## BT_1538 – Peptidoglycan hydrolase in Bacteroides thetaiotaomicron

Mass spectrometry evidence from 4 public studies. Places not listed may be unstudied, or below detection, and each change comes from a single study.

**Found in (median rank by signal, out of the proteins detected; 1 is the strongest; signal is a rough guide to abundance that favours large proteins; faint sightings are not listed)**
  cultured cells	rank 1400 of 2000 (2 studies, 1300 to 1500)

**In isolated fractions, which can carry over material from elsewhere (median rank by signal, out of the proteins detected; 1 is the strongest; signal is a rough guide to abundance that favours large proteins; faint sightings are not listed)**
  cultured cells, outer membrane vesicles	rank 100 of 760 (1 study)
  cultured cells, membranes	rank 470 of 3200 (1 study)